**CCT8 T-complex protein 1 subunit theta in Macaca mulatta**

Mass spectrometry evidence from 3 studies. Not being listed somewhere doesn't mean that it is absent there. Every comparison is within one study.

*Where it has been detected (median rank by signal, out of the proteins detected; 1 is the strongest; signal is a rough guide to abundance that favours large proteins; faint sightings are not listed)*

thymus — rank 210 of 6800 (1 study)
adrenal gland — rank 220 of 7100 (1 study)
seminal plasma — rank 110 of 1600 (1 study)
cecum — rank 230 of 6500 (1 study)
spleen — rank 250 of 6400 (1 study)
pituitary gland — rank 300 of 7200 (1 study)
duodenum — rank 270 of 5900 (1 study)
stomach — rank 290 of 6600 (1 study)
hypothalamus — rank 290 of 6100 (1 study)
fallopian tube — rank 300 of 6400 (1 study)
hippocampus — rank 300 of 5800 (1 study)
skin of back — rank 290 of 5300 (1 study)
superior temporal gyrus — rank 330 of 6000 (1 study)
ileocecum — rank 320 of 5300 (1 study)
supramarginal gyrus — rank 350 of 6200 (1 study)
frontal pole — rank 380 of 6000 (1 study)
ovary — rank 350 of 4400 (1 study)
carotid artery — rank 360 of 4500 (1 study)
aortic arch — rank 380 of 4800 (1 study)
kidney — rank 420 of 5900 (1 study)
lung — rank 460 of 6200 (1 study)
facial skin — rank 350 of 3400 (1 study)
femoral vein — rank 350 of 3300 (1 study)
pancreas — rank 460 of 5300 (1 study)
uterus — rank 440 of 4800 (1 study)
liver — rank 460 of 4900 (1 study)
thyroid gland — rank 480 of 5000 (1 study)
femoral artery — rank 420 of 3500 (1 study)
heart — rank 520 of 3300 (1 study)
entorhinal cortex — rank 510 of 1300 (1 study)
primary visual cortex — rank 500 of 1200 (1 study)
skeletal muscle — rank 730 of 2000 (1 study)
dorsolateral prefrontal cortex — rank 540 of 1100 (1 study)